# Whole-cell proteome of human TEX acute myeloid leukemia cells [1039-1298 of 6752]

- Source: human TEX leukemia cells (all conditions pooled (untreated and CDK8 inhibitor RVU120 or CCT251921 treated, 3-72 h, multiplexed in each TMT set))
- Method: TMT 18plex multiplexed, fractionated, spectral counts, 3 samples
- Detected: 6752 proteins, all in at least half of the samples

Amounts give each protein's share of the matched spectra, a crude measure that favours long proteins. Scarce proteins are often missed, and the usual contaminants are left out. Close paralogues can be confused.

BPTF: 0.025%; ITGA2B: 0.025%; CDK11B/PTK6: 0.025%; LGALS1: 0.025%; PIK3R1: 0.025%; HIP1: 0.025%; RB1: 0.025%; WDR3: 0.025%; OXSR1/STK39: 0.025%; RIF1: 0.025%.
HELLS: 0.025%; CORO7: 0.025%; SEC16A: 0.025%; CPSF3: 0.025%; RCOR1: 0.025%; RGS10: 0.025%; THOC5: 0.025%; ELAVL1: 0.025%; DENND3: 0.025%; COX4I1: 0.025%.
ABCC4: 0.025%; SNX5: 0.025%; ASNS: 0.025%; AIMP1: 0.025%; NANS: 0.025%; ARRB1: 0.025%; RPL26: 0.025%; DBI: 0.024%; ATXN2L: 0.024%; PDCD5: 0.024%.
NUP54: 0.024%; PPP2CB: 0.024%; NDUFS3: 0.024%; MESD: 0.024%; ACADM: 0.024%; RPL18: 0.024%; CSTF3: 0.024%; GATD3: 0.024%; FTH1: 0.024%; MYL6: 0.024%.
PML: 0.024%; DDX54: 0.024%; CHERP: 0.024%; VWA8: 0.024%; UBE2V1: 0.024%; PCM1: 0.024%; ANKFY1: 0.024%; HMGA1: 0.024%; WASHC2C: 0.024%; CLASP1: 0.024%.
RPL13: 0.024%; ITPR1: 0.024%; DDX41: 0.024%; SEL1L: 0.024%; FDXR: 0.024%; SRM: 0.024%; ROCK2: 0.024%; DNAAF5: 0.024%; APLP2: 0.024%; ZC3H4: 0.024%.
KIF15: 0.024%; BLVRB: 0.024%; TRMT1: 0.024%; VPS18: 0.024%; RPL24: 0.024%; PIP4K2A: 0.024%; POR: 0.024%; MTA1: 0.024%; APOBR: 0.024%; AGK: 0.024%.
RPS24: 0.024%; BUB3: 0.024%; ERLIN2: 0.024%; UFL1: 0.024%; CAPRIN1: 0.024%; MTHFD1L: 0.024%; ELP1: 0.024%; CCDC6: 0.024%; ACAP2: 0.024%; PPP6R3: 0.024%.
MAPRE1: 0.024%; ARFGEF1: 0.024%; CLPX: 0.024%; EFL1: 0.024%; LYN/HCK: 0.024%; GSTM1: 0.024%; TRIP12: 0.024%; FEN1: 0.024%; CBX5: 0.024%; DIP2A/DIP2B: 0.024%.
USP10: 0.023%; CWF19L1: 0.023%; KPNA1: 0.023%; CSNK2A2: 0.023%; MAD1L1: 0.023%; RFC5: 0.023%; TRIP11: 0.023%; SEPTIN9: 0.023%; SBNO1: 0.023%; NIPBL: 0.023%.
INPPL1: 0.023%; HEXB: 0.023%; ESD: 0.023%; UBE3A: 0.023%; RAB2A: 0.023%; PSMA7/PSMA8: 0.023%; DBNL: 0.023%; CNN1/CNN3/CNN2: 0.023%; KEAP1: 0.023%; VAT1: 0.023%.
TRIM24: 0.023%; TRMT2A: 0.023%; CNP: 0.023%; SERPINH1: 0.023%; DDX10: 0.023%; PCCA: 0.023%; HMOX2: 0.023%; SAP18: 0.023%; TMED2: 0.023%; RBM17: 0.023%.
RAP1BL/RAP1B: 0.023%; BMS1: 0.023%; OGA: 0.023%; PKN1: 0.023%; HSD17B10: 0.023%; XPOT: 0.023%; U2AF1/U2AF1L4: 0.023%; NUCB1: 0.023%; NME1: 0.023%; EXOC8: 0.023%.
RPS20: 0.023%; ANKHD1: 0.023%; RPL30: 0.023%; MAPK14: 0.023%; TWF2: 0.023%; EFHD2/EFHD1: 0.023%; MTAP: 0.023%; RPL36: 0.023%; MRPS9: 0.023%; RPL31: 0.023%.
RTRAF: 0.023%; GOLIM4: 0.023%; DLAT: 0.023%; DNAJC3: 0.023%; ABCC3/ABCC1: 0.023%; TXNL1: 0.023%; AP2B1: 0.023%; MARCKS: 0.023%; LEO1: 0.023%; HERC2/HERC2P3: 0.023%.
DDX39A: 0.023%; UTRN: 0.023%; CUL4A: 0.023%; NUP50: 0.023%; IDH3A: 0.023%; EXOC2: 0.023%; VPS33B: 0.023%; NOP14: 0.023%; PTGES3: 0.023%; MRTO4: 0.022%.
FTSJ3: 0.022%; SPTLC2: 0.022%; CHD3: 0.022%; VPS4B: 0.022%; TYMS: 0.022%; LRRC59: 0.022%; CC2D1A: 0.022%; PPIE: 0.022%; PSMA4: 0.022%; YWHAB: 0.022%.
KDM3B: 0.022%; BOD1L1: 0.022%; PDHX: 0.022%; PIK3R4: 0.022%; LRRC40: 0.022%; PTCD3: 0.022%; ATP6V0A1/ATP6V0A4: 0.022%; IRF2BP1: 0.022%; ERC1: 0.022%; INTS3: 0.022%.
ITGA4: 0.022%; P4HA1: 0.022%; GMFG: 0.022%; POP1: 0.022%; TRA2B: 0.022%; EXOC1: 0.022%; XPO4: 0.022%; PPIP5K2: 0.022%; AGO2: 0.022%; MRPS22: 0.022%.
WDR36: 0.022%; ZRANB2: 0.022%; SGTA: 0.022%; HGS: 0.022%; USP48: 0.022%; RABEP1: 0.022%; ALDH9A1: 0.022%; PABPC4L/PABPC4: 0.022%; CLASP2: 0.022%; PAFAH1B1: 0.022%.
DECR1: 0.022%; DPF2: 0.022%; DNAJC8: 0.022%; MEPCE: 0.022%; CNDP2: 0.022%; SLTM: 0.022%; DHX16: 0.022%; TNPO3: 0.022%; NEMF: 0.022%; AP2A2: 0.022%.
DUS3L: 0.022%; WBP11: 0.022%; MORC1/MORC2: 0.022%; WDR33: 0.022%; NOC4L: 0.022%; SART1: 0.022%; RFC2: 0.022%; TTC1: 0.022%; CPOX: 0.022%; THUMPD1: 0.022%.
RPS16: 0.022%; PUM3: 0.022%; UTP14C/UTP14A: 0.022%; GPS1: 0.022%; PARN: 0.022%; AARS2/RANBP17: 0.022%; SUGT1: 0.022%; SUCLA2: 0.022%; HPRT1/PRTFDC1: 0.022%; LCP2: 0.022%.
CTDP1: 0.022%; DCTN2: 0.022%; ETHE1: 0.022%; PSMB1: 0.022%; SMC5: 0.022%; POGZ: 0.022%; PAF1: 0.021%; SMARCAD1: 0.021%; C3: 0.021%; ALDH4A1: 0.021%.
FES/FER: 0.021%; HARS1: 0.021%; PPP2R5D: 0.021%; VPS33A: 0.021%; SMARCE1: 0.021%; RBM10: 0.021%; MPHOSPH10: 0.021%; PWP2: 0.021%; OTUB1: 0.021%; GTF2F1: 0.021%.
PTPN1: 0.021%; CUL3: 0.021%; MYL6B: 0.021%; ATAD2: 0.021%; PPAT: 0.021%; RSF1: 0.021%; RAB1A: 0.021%; PRPF4: 0.021%; CTSC: 0.021%; CCDC124: 0.021%.